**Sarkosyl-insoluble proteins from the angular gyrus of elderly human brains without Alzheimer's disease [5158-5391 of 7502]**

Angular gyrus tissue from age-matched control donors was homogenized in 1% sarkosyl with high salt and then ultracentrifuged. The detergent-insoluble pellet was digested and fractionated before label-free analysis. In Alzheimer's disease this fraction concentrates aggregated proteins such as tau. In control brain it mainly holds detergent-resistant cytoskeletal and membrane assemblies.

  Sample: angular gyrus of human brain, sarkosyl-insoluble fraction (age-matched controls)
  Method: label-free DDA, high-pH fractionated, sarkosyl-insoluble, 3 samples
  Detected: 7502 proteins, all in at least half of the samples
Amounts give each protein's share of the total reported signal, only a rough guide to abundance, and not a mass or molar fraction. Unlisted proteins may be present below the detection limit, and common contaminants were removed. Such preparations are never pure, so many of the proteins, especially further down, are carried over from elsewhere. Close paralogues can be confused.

| gene | description | share (ppm) | known location |
| --- | --- | --- | --- |
| FBXL20 | F-box/LRR-repeat protein 20 | 22 | cytoplasm |
| FBXO21 | F-box only protein 21 | 22 |  |
| MAP9 | Microtubule-associated protein 9 | 22 | cytoplasm and cytoskeleton |
| DIDO1 | Death-inducer obliterator 1 | 22 | cytoplasm and nucleus |
| PON2 | Serum paraoxonase/arylesterase 2 | 22 | membrane |
| UBP1 | Upstream-binding protein 1 | 22 | nucleus |
| SEZ6L | Seizure 6-like protein | 22 | endoplasmic reticulum |
| KIF26B | Kinesin-like protein KIF26B | 22 | cytoplasm and cytoskeleton |
| ADSL | Adenylosuccinate lyase | 22 |  |
| PRKCQ | Protein kinase C theta type | 22 | cytoplasm and cell membrane |
| DCLRE1B | 5' exonuclease Apollo | 22 | chromosome and telomere |
| TAP2 | Antigen peptide transporter 2 | 22 | endoplasmic reticulum |
| DUSP15 | Dual specificity protein phosphatase 15 | 22 | cytoplasm and cell membrane |
| DLG5 | Disks large homolog 5 | 22 | cell junction and cell membrane |
| ANKHD1 | Ankyrin repeat and KH domain-containing protein 1 | 22 | cytoplasm |
| TOR1A | Torsin-1A | 22 | endoplasmic reticulum and nucleus |
| LGALS9 | Galectin-9 | 22 | cytoplasm and nucleus |
| DROSHA | Ribonuclease 3 | 22 | nucleus and nucleolus |
| ATL3 | Atlastin-3 | 22 | endoplasmic reticulum |
| CACNB3 | Voltage-dependent L-type calcium channel subunit beta-3 | 22 | cytoplasm |
| UBE4B | Ubiquitin conjugation factor E4 B | 22 | cytoplasm and nucleus |
| HMGB2 | High mobility group protein B2 | 22 | nucleus and chromosome |
| WDR75 | WD repeat-containing protein 75 | 22 | nucleus and nucleolus |
| CREG1 | Protein CREG1 | 22 | secreted |
| NFIA | Nuclear factor 1 A-type | 22 | nucleus |
| NIPA1 | Magnesium transporter NIPA1 | 22 | cell membrane and early endosome |
| PFDN6 | Prefoldin subunit 6 | 22 |  |
| ACTR1B | Beta-centractin | 22 | cytoplasm and cytoskeleton |
| STAM2 | Signal transducing adapter molecule 2 | 22 | cytoplasm and early endosome membrane |
| F3 | Tissue factor | 22 | membrane and secreted |
| ANP32A | Acidic leucine-rich nuclear phosphoprotein 32 family member A | 22 | nucleus and cytoplasm |
| UROD | Uroporphyrinogen decarboxylase | 22 | cytoplasm and cytosol |
| PPP1R3E | Protein phosphatase 1 regulatory subunit 3E | 22 |  |
| COMMD10 | COMM domain-containing protein 10 | 22 | cytoplasm and nucleus |
| METRNL | Meteorin-like protein | 21 | secreted |
| RCN1 | Reticulocalbin-1 | 21 | endoplasmic reticulum |
| GRK5 | G protein-coupled receptor kinase 5 | 21 | cytoplasm and nucleus |
| PAXBP1 | PAX3- and PAX7-binding protein 1 | 21 | nucleus |
| CUX1 | Homeobox protein cut-like 1 | 21 | nucleus |
| RSPRY1 | RING finger and SPRY domain-containing protein 1 | 21 | secreted |
| S1PR5 | Sphingosine 1-phosphate receptor 5 | 21 | cell membrane |
| EPHX4 | Epoxide hydrolase 4 | 21 | membrane |
| TCTN1 | Tectonic-1 | 21 | cytoplasm and cytoskeleton |
| SRPX | Sushi repeat-containing protein SRPX | 21 | cell surface |
| C9 | Complement component C9 | 21 | secreted and target cell membrane |
| COTL1 | Coactosin-like protein | 21 | cytoplasm and cytoskeleton |
| ITPRID2 | Protein ITPRID2 | 21 | cytoplasm |
| ICA1 | Islet cell autoantigen 1 | 21 | cytoplasm and cytosol |
| PLXDC1 | Plexin domain-containing protein 1 | 21 | secreted and cell membrane |
| PRKAB2 | 5'-AMP-activated protein kinase subunit beta-2 | 21 |  |
| RETSAT | All-trans-retinol 13,14-reductase | 21 | endoplasmic reticulum |
| SDK2 | Protein sidekick-2 | 21 | cell membrane and synapse |
| GRPEL1 | GrpE protein homolog 1, mitochondrial | 21 | mitochondrion |
| H3-4 | Histone H3.1t | 21 | nucleus and chromosome |
| DHX8 | ATP-dependent RNA helicase DHX8 | 21 | nucleus |
| FCHSD2 | F-BAR and double SH3 domains protein 2 | 21 | cytoplasm and cell junction |
| SERINC3 | Serine incorporator 3 | 21 | cell membrane and Golgi |
| IGHV3-30 | Immunoglobulin heavy variable 3-30 | 21 | secreted and cell membrane |
| NAV3 | Neuron navigator 3 | 21 | nucleus |
| MFSD3 | Major facilitator superfamily domain-containing protein 3 | 21 | membrane |
| LCMT1 | Leucine carboxyl methyltransferase 1 | 21 |  |
| NAA80 | N-alpha-acetyltransferase 80 | 21 | cytoplasm and cytosol |
| CTHRC1 | Collagen triple helix repeat-containing protein 1 | 21 | secreted and extracellular space |
| SEC63 | Translocation protein SEC63 homolog | 21 | endoplasmic reticulum |
| LPCAT3 | Lysophospholipid acyltransferase 5 | 21 | endoplasmic reticulum |
| ZFTRAF1 | Zinc finger TRAF-type-containing protein 1 | 21 | cytoplasm and perinuclear region |
| MSTO1 | Protein misato homolog 1 | 21 | mitochondrion and cytoplasm |
| ZNF316 | Zinc finger protein 316 | 21 | nucleus |
| BBS2 | BBSome complex member BBS2 | 21 | cell projection and cilium membrane |
| RCN2 | Reticulocalbin-2 | 21 | endoplasmic reticulum |
| GAB1 | GRB2-associated-binding protein 1 | 21 |  |
| NACC1 | Nucleus accumbens-associated protein 1 | 21 | nucleus and cytoplasm |
| RAP2C | Ras-related protein Rap-2c | 21 | cytoplasm and recycling endosome membrane |
| INTS12 | Integrator complex subunit 12 | 21 | nucleus |
| ACVR1 | Activin receptor type-1 | 21 | membrane |
| N4BP1 | NEDD4-binding protein 1 | 21 | cytoplasm and cytosol |
| SLC25A36 | Solute carrier family 25 member 36 | 21 | mitochondrion |
| NUBP2 | Cytosolic Fe-S cluster assembly factor NUBP2 | 21 | nucleus and cytoplasm |
| KCNIP4 | Kv channel-interacting protein 4 | 21 | cell membrane and cytoplasm |
| SCAP | Sterol regulatory element-binding protein cleavage-activating protein | 21 | endoplasmic reticulum and Golgi |
| RBM5 | RNA-binding protein 5 | 21 | nucleus |
| ACTA2 | Actin, aortic smooth muscle | 21 | cytoplasm and cytoskeleton |
| YY1 | Transcriptional repressor protein YY1 | 21 | nucleus |
| UNC79 | Protein unc-79 homolog | 21 | cell membrane |
| PIGO | GPI ethanolamine phosphate transferase 3, catalytic subunit | 21 | endoplasmic reticulum |
| UGCG | Ceramide glucosyltransferase | 21 | Golgi |
| PACSIN3 | Protein kinase C and casein kinase substrate in neurons protein 3 | 21 | cytoplasm and cell membrane |
| KPNA3 | Importin subunit alpha-4 | 21 | cytoplasm and nucleus |
| TRMT10C | tRNA methyltransferase 10 homolog C | 21 | mitochondrion |
| OXNAD1 | Oxidoreductase NAD-binding domain-containing protein 1 | 21 |  |
| SVOP | Synaptic vesicle 2-related protein | 21 | cytoplasmic vesicle and secretory vesicle |
| USP46 | Ubiquitin carboxyl-terminal hydrolase 46 | 21 | cytoplasm |
| HCK | Tyrosine-protein kinase HCK | 21 | lysosome and membrane |
| MCEE | Methylmalonyl-CoA epimerase, mitochondrial | 21 | mitochondrion |
| CIAO3 | Cytosolic iron-sulfur assembly component 3 | 21 |  |
| CACNA1C | Voltage-dependent L-type calcium channel subunit alpha-1C | 21 | cell membrane and sarcolemma |
| FCHO1 | F-BAR domain only protein 1 | 21 | membrane and clathrin-coated pit |
| LPXN | Leupaxin | 21 | cytoplasm and cell junction |
| TIA1 | Cytotoxic granule associated RNA binding protein TIA1 | 21 | nucleus and cytoplasm |
| RNF20 | E3 ubiquitin-protein ligase BRE1A | 21 | nucleus |
| CD2BP2 | CD2 antigen cytoplasmic tail-binding protein 2 | 21 | cytoplasm and nucleus |
| NTN1 | Netrin-1 | 21 | secreted and cytoplasm |
| CYTH1 | Cytohesin-1 | 21 | cell membrane and cytoplasm |
| PDE6D | Retinal rod rhodopsin-sensitive cGMP 3',5'-cyclic phosphodiesterase subunit delta | 21 | cytoplasm and cytosol |
| SLFN5 | Schlafen family member 5 | 21 |  |
| SCN3B | Sodium channel regulatory subunit beta-3 | 21 | cell membrane |
| AASS | Alpha-aminoadipic semialdehyde synthase, mitochondrial | 21 | mitochondrion |
| NPR2 | Atrial natriuretic peptide receptor 2 | 21 | cell membrane |
| RHBDL1 | Rhomboid-related protein 1 | 21 | membrane |
| KLHL5 | Kelch-like protein 5 | 21 | cytoplasm and cytoskeleton |
| RPS6KA4 | Ribosomal protein S6 kinase alpha-4 | 21 | nucleus |
| OSBPL5 | Oxysterol-binding protein-related protein 5 | 21 | endoplasmic reticulum |
| RMDN1 | Regulator of microtubule dynamics protein 1 | 21 | cytoplasm and cytoskeleton |
| CPSF2 | Cleavage and polyadenylation specificity factor subunit 2 | 21 | nucleus |
| FANCI | Fanconi anemia group I protein | 21 | nucleus and cytoplasm |
| S100A10 | Protein S100-A10 | 21 |  |
| RPL31 | Large ribosomal subunit protein eL31 | 21 | cytoplasm |
| RAB37 | Ras-related protein Rab-37 | 21 | cytoplasmic vesicle and cell projection |
| IBTK | Inhibitor of Bruton tyrosine kinase | 21 | cytoplasm and membrane |
| NUDCD1 | NudC domain-containing protein 1 | 20 | cytoplasm and nucleus |
| PLBD1 | Phospholipase B-like 1 | 20 | lysosome |
| LRRC8C | Volume-regulated anion channel subunit LRRC8C | 20 | cell membrane and endoplasmic reticulum |
| ABCG2 | Broad substrate specificity ATP-binding cassette transporter ABCG2 | 20 | cell membrane and apical cell membrane |
| ASAP3 | Arf-GAP with SH3 domain, ANK repeat and PH domain-containing protein 3 | 20 | cytoplasm |
| DNER | Delta and Notch-like epidermal growth factor-related receptor | 20 | cell membrane |
| EI24 | Etoposide-induced protein 2.4 homolog | 20 | nucleus and cytoplasm |
| TUT7 | Terminal uridylyltransferase 7 | 20 | cytoplasm |
| GNAL | Guanine nucleotide-binding protein G(olf) subunit alpha | 20 | cell membrane |
| STK24 | Serine/threonine-protein kinase 24 | 20 | cytoplasm and nucleus |
| DICER1 | Endoribonuclease Dicer | 20 | cytoplasm and perinuclear region |
| SYNGR1 | Synaptogyrin-1 | 20 | cytoplasmic vesicle and secretory vesicle |
| TMA7 | Translation machinery-associated protein 7 | 20 |  |
| TMCC1 | Transmembrane and coiled-coil domains protein 1 | 20 | endoplasmic reticulum |
| BTF3 | Transcription factor BTF3 | 20 | cytoplasm and nucleus |
| IFFO1 | Non-homologous end joining factor IFFO1 | 20 | nucleus and nucleoplasm |
| TSPYL4 | Testis-specific Y-encoded-like protein 4 | 20 |  |
| PELP1 | Proline-, glutamic acid- and leucine-rich protein 1 | 20 | nucleus and nucleolus |
| SHROOM2 | Protein Shroom2 | 20 | apical cell membrane and cell junction |
| UTP15 | U3 small nucleolar RNA-associated protein 15 homolog | 20 | nucleus and nucleolus |
| DOCK2 | Dedicator of cytokinesis protein 2 | 20 | endomembrane system and cytoplasm |
| AZU1 | Azurocidin | 20 | cytoplasmic granule membrane |
| PAN2 | PAN2-PAN3 deadenylation complex catalytic subunit PAN2 | 20 | cytoplasm and p-body |
| CHMP4A | Charged multivesicular body protein 4a | 20 | cytoplasmic vesicle membrane and late endosome membrane |
| RNF14 | E3 ubiquitin-protein ligase RNF14 | 20 | cytoplasm and nucleus |
| AKAP5 | A-kinase anchor protein 5 | 20 | postsynaptic recycling endosome membrane and cell projection |
| RBBP9 | Serine hydrolase RBBP9 | 20 |  |
| TELO2 | Telomere length regulation protein TEL2 homolog | 20 | cytoplasm and membrane |
| CACNB1 | Voltage-dependent L-type calcium channel subunit beta-1 | 20 | cell membrane and sarcolemma |
| YEATS2 | YEATS domain-containing protein 2 | 20 | nucleus |
| TFIP11 | Tuftelin-interacting protein 11 | 20 | cytoplasm and nucleus |
| FRMD4B | FERM domain-containing protein 4B | 20 | cytoplasm and cytoskeleton |
| MRPL46 | Large ribosomal subunit protein mL46 | 20 | mitochondrion |
| PGP | Glycerol-3-phosphate phosphatase | 20 |  |
| CXCL16 | C-X-C motif chemokine 16 | 20 | cell membrane and secreted |
| CCK | Cholecystokinin | 20 | secreted |
| ENTPD1 | Ectonucleoside triphosphate diphosphohydrolase 1 | 20 | membrane and caveola |
| MPV17 | Mitochondrial inner membrane protein Mpv17 | 20 | mitochondrion |
| F2 | Prothrombin | 20 | secreted and extracellular space |
| EVI5 | Ecotropic viral integration site 5 protein homolog | 20 | nucleus and cytoplasm |
| TPMT | Thiopurine S-methyltransferase | 20 | cytoplasm |
| MRPS18A | Large ribosomal subunit protein mL66 | 20 | mitochondrion |
| C10orf90 | (E2-independent) E3 ubiquitin-conjugating enzyme FATS | 20 | cytoplasm and cytoskeleton |
| MRPS9 | Small ribosomal subunit protein uS9m | 20 | mitochondrion |
| TBCA | Tubulin-specific chaperone A | 20 | cytoplasm and cytoskeleton |
| TMEM198 | Transmembrane protein 198 | 20 | membrane and cell membrane |
| IGHV3-7 | Immunoglobulin heavy variable 3-7 | 20 | secreted and cell membrane |
| RIPK1 | Receptor-interacting serine/threonine-protein kinase 1 | 20 | cytoplasm and cell membrane |
| FAM133A | Protein FAM133A | 20 |  |
| UBXN4 | UBX domain-containing protein 4 | 20 | endoplasmic reticulum and nucleus |
| GRIN2D | Glutamate receptor ionotropic, NMDA 2D | 20 | cell membrane and postsynaptic cell membrane |
| AAMP | Angio-associated migratory cell protein | 20 | cell membrane and cytoplasm |
| QPCTL | Glutaminyl-peptide cyclotransferase-like protein | 20 | Golgi |
| PPEF1 | Serine/threonine-protein phosphatase with EF-hands 1 | 20 |  |
| CEBPE | CCAAT/enhancer-binding protein epsilon | 20 | nucleus |
| FRYL | Protein furry homolog-like | 20 |  |
| ASTN2 | Astrotactin-2 | 20 | membrane and perikaryon |
| SEL1L | Protein sel-1 homolog 1 | 20 | endoplasmic reticulum |
| JAKMIP1 | Janus kinase and microtubule-interacting protein 1 | 20 | cytoplasm and cytoskeleton |
| HFM1 | Probable ATP-dependent DNA helicase HFM1 | 20 |  |
| CD81 | CD81 antigen | 20 | cell membrane and basolateral cell membrane |
| NTNG1 | Netrin-G1 | 20 | cell membrane |
| CDH9 | Cadherin-9 | 19 | cell membrane |
| CLCN4 | H(+)/Cl(-) exchange transporter 4 | 19 | early endosome membrane and late endosome membrane |
| PHF20L1 | PHD finger protein 20-like protein 1 | 19 | nucleus |
| IGLV1-40 | Immunoglobulin lambda variable 1-40 | 19 | secreted and cell membrane |
| MED16 | Mediator of RNA polymerase II transcription subunit 16 | 19 | nucleus |
| DPF2 | Zinc finger protein ubi-d4 | 19 | nucleus and cytoplasm |
| KCNS1 | Delayed-rectifier potassium channel regulatory subunit KCNS1 | 19 | cell membrane |
| CEP290 | Centrosomal protein of 290 kDa | 19 | cytoplasm and cytoskeleton |
| SANBR | SANT and BTB domain regulator of class switch recombination | 19 |  |
| FLAD1 | FAD synthase | 19 | mitochondrion and cytoplasm |
| RAP1A | Ras-related protein Rap-1A | 19 | cell membrane and cytoplasm |
| SMARCE1 | SWI/SNF-related matrix-associated actin-dependent regulator of chromatin subfamily E member 1 | 19 | nucleus |
| NOSIP | Nitric oxide synthase-interacting protein | 19 | cytoplasm and nucleus |
| ALG11 | GDP-Man:Man(3)GlcNAc(2)-PP-Dol alpha-1,2-mannosyltransferase | 19 | endoplasmic reticulum |
| TOR3A | Torsin-3A | 19 | cytoplasm and endoplasmic reticulum |
| CLIP4 | CAP-Gly domain-containing linker protein 4 | 19 |  |
| TNK1 | Non-receptor tyrosine-protein kinase TNK1 | 19 | cytoplasm and membrane |
| MPHOSPH8 | M-phase phosphoprotein 8 | 19 | nucleus and chromosome |
| ITGB3 | Integrin beta-3 | 19 | cell membrane and cell projection |
| XIRP2 | Xin actin-binding repeat-containing protein 2 | 19 | cell junction |
| ACSL5 | Long-chain-fatty-acid--CoA ligase 5 | 19 | mitochondrion and endoplasmic reticulum |
| C1QTNF4 | Complement C1q tumor necrosis factor-related protein 4 | 19 | secreted |
| NOL6 | Nucleolar protein 6 | 19 | nucleus and nucleolus |
| UBE2E3 | Ubiquitin-conjugating enzyme E2 E3 | 19 | nucleus and cytoplasm |
| PHF5A | PHD finger-like domain-containing protein 5A | 19 | nucleus |
| MFSD6 | Major facilitator superfamily domain-containing protein 6 | 19 | membrane |
| ERGIC1 | Endoplasmic reticulum-Golgi intermediate compartment protein 1 | 19 | endoplasmic reticulum and Golgi |
| PIGS | GPI-anchor transamidase component PIGS | 19 | endoplasmic reticulum |
| NUDT11 | Diphosphoinositol polyphosphate phosphohydrolase 3-beta | 19 | cytoplasm |
| MCC | Colorectal mutant cancer protein | 19 | cell membrane and cell projection |
| PAIP1 | Polyadenylate-binding protein-interacting protein 1 | 19 | cytoplasm |
| NLRC3 | NLR family CARD domain-containing protein 3 | 19 | cytoplasm |
| PLCXD3 | PI-PLC X domain-containing protein 3 | 19 | cytoplasm |
| HRG | Histidine-rich glycoprotein | 19 | secreted |
| VPS35L | VPS35 endosomal protein-sorting factor-like | 19 | membrane and endosome |
| VAMP1 | Vesicle-associated membrane protein 1 | 19 | cytoplasmic vesicle and secretory vesicle |
| PSMD14 | 26S proteasome non-ATPase regulatory subunit 14 | 19 |  |
| C1QTNF9 | Complement C1q and tumor necrosis factor-related protein 9A | 19 | secreted |
| SEMA4A | Semaphorin-4A | 19 | cell membrane |
| SERBP1 | SERPINE1 mRNA-binding protein 1 | 19 | cytoplasm and nucleus |
| LRRC14B | Leucine-rich repeat-containing protein 14B | 19 |  |
| AHDC1 | Transcription factor Gibbin | 19 | nucleus and chromosome |
| ENO3 | Beta-enolase | 19 | cytoplasm |
| SNX11 | Sorting nexin-11 | 19 | cell membrane and endosome |
| KANK4 | KN motif and ankyrin repeat domain-containing protein 4 | 19 | cytoplasm |
| TRIM24 | Transcription intermediary factor 1-alpha | 19 | nucleus and cytoplasm |
| NETO2 | Neuropilin and tolloid-like protein 2 | 19 | membrane |
| PHKG1 | Phosphorylase b kinase gamma catalytic chain, skeletal muscle/heart isoform | 19 |  |
| TRMU | Mitochondrial tRNA-specific 2-thiouridylase 1 | 19 | mitochondrion |
| NUP54 | Nucleoporin p54 | 19 | nucleus and nuclear pore complex |
| MEMO1 | Protein MEMO1 | 19 |  |
| DYNLT1 | Dynein light chain Tctex-type 1 | 19 | Golgi and cytoplasm |
| XPC | DNA repair protein complementing XP-C cells | 19 | nucleus and chromosome |